== ADAM11 (Disintegrin and metalloproteinase domain-containing protein 11) in Homo sapiens ==

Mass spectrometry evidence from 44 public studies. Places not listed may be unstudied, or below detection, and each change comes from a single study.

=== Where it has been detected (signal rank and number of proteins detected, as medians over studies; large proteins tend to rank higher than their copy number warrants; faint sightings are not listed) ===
- Purkinje cells | #1100 of 3400 (1 study)
- cerebrospinal fluid | #710 of 1200 (9 studies, middle half 550 to 740)
- frontal cortex | #1800 of 4100 (3 studies, 1600 to 2900)
- cerebral cortex | #2200 of 5500 (4 studies, 1300 to 2400)
- hippocampal graft (Homo sapiens with Mus musculus) | #2700 of 7600 (1 study)
- hippocampus | #2000 of 4200 (3 studies, 1900 to 3100)
- prefrontal cortex | #3100 of 8500 (1 study)
- temporal cortex | #2500 of 4800 (2 studies, 2400 to 2600)
- brainstem | #2400 of 4000 (1 study)
- COR-L24 cells | #3600 of 8500 (1 study)
- iPSC-derived cardiomyocytes | #3300 of 6500 (1 study)
- induced neurons | #3900 of 8700 (2 studies, 3700 to 4000)
- entorhinal cortex | #2900 of 4800 (1 study)
- CA1 region of hippocampus | #3100 of 5300 (1 study)
- Merkel cell carcinoma xenograft tumor (Homo sapiens with Mus musculus) | #4600 of 11000 (1 study)
- white matter | #3800 of 6900 (1 study)
- substantia nigra | #3300 of 5200 (1 study)
- iPSC-derived neurons | #4000 of 7500 (4 studies, 1700 to 4800)
- dentate gyrus | #3400 of 4900 (1 study)

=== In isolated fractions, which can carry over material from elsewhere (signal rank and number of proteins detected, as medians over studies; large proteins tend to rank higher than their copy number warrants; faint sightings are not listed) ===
- brain white matter, myelin | #1100 of 4600 (1 study)

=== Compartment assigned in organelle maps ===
- plasma membrane | HEK293 cells, iNeurons

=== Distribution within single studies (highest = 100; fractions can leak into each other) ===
- COR-L24 cells 100

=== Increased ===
- human hiPSC-derived Ngn2-induced neurons vs human hiPSCs | Ngn2-induced neurons (18 days) vs hiPSCs | quantified only in iN neurons (n=2)
- H9 human embryonic stem cells differentiating into induced neurons by NGN2 induction | day 1 vs day 0 of neuronal differentiation | 1.6x (n=2)
- H9 human embryonic stem cells differentiating into induced neurons by NGN2 induction | day 2 vs day 0 of neuronal differentiation | 3x (n=2)
- H9 human embryonic stem cells differentiating into induced neurons by NGN2 induction | day 4 vs day 0 of neuronal differentiation | 2.4x (n=2)
- H9 human embryonic stem cells differentiating into induced neurons by NGN2 induction | day 6 vs day 0 of neuronal differentiation | 2.4x (n=2); this study has 3 more such comparisons
- human iPSC-derived cells carrying doxycycline-inducible NGN2, cultured feeder-free | day 7 of neuronal induction vs undifferentiated iPSCs | quantified only in Day 7 neurons (n=3)
- human iPSC-derived cells carrying doxycycline-inducible NGN2, cultured feeder-free | day 14 of neuronal induction vs undifferentiated iPSCs | quantified only in Day 14 neurons (n=3)
- human iPSC-derived cardiomyocytes | day 60 vs day 5 of maturation, wild type | quantified only in WT day 60 flat (n=3)
- human KOLF2.1J iPSCs differentiated into neurons in culture | day 7 of neuronal differentiation vs undifferentiated iPSCs | 1.6x (n=5)
- human KOLF2.1J iPSCs differentiated into neurons in culture | day 10 of neuronal differentiation vs undifferentiated iPSCs | 1.5x (n=5)
- human KOLF2.1J iPSCs differentiated into neurons in culture | day 14 of neuronal differentiation vs undifferentiated iPSCs | 1.5x (n=5)
- human KOLF2.1J iPSCs differentiated into neurons in culture | day 21 of neuronal differentiation vs undifferentiated iPSCs | 1.5x (n=5)
- human KOLF2.1J iPSCs differentiated into neurons in culture | day 28 of neuronal differentiation vs undifferentiated iPSCs | 1.6x (n=5)
- human NGN3-inducible iPSC-derived neurons (NGN3m line) differentiated in culture | day 5 vs day 0 of doxycycline-induced NGN3 differentiation | quantified only in Day 5 (n=3)
- human NGN3-inducible iPSC-derived neurons (NGN3m line) differentiated in culture | day 5 vs day 3 of doxycycline-induced NGN3 differentiation | quantified only in Day 5 (n=3)

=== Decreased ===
- cerebrospinal fluid from human patients | subarachnoid hemorrhage vs control | 1.9x (n=4)
- human HEK293 wild-type cells | hypoxia (1% O2, 1 week) vs normoxia (21% O2) | quantified only in Normoxia (n=3)
- human iPSC-derived (KOLF2.1J) neurons differentiated for 21 days | H1N1 (MOI 5, 5 days) vs mock infection | 1.7x (n=3)
- human iPSC-derived (KOLF2.1J) neurons differentiated for 21 days | HSV-1 (MOI 0.1, 5 days) vs mock infection | 2.9x (n=3)
- human iPSC-derived (KOLF2.1J) neurons differentiated for 21 days | HSV-1 (MOI 1, 5 days) vs mock infection | 3.2x (n=3)
- laser-microdissected grey matter of temporal cortex from human post-mortem brain | semantic dementia vs non-demented controls | 1.6x (n=22)
- post-mortem middle temporal lobe grey matter from human donors | early-onset Alzheimer's disease vs age-matched cognitively unimpaired younger controls | 1.5x (n=11)

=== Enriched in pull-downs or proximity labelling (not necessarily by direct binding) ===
- cell surface of human 293T cells | biotinylated glycoproteins vs non-biotinylated background, parental cells | quantified only in PAR surface (n=4)

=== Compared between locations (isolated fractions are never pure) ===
- cortical brain tissue of healthy adult humans | isolated cerebral vessels vs bulk cortical tissue | 8x lower (n=4)